## hspa13, Heat shock 70 kDa protein 13 in Danio rerio

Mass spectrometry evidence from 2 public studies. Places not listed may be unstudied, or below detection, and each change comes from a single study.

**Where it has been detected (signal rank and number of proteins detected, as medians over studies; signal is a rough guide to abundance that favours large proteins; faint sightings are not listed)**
* PAC2 cells: #2000 of 6400 (1 study)
* larval trunk: #4600 of 6800 (1 study)

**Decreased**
* zebrafish PAC2 embryonic cell line cultured cells; day 28 (late stationary phase) vs day 4 (early exponential phase): 1.8x (n=3)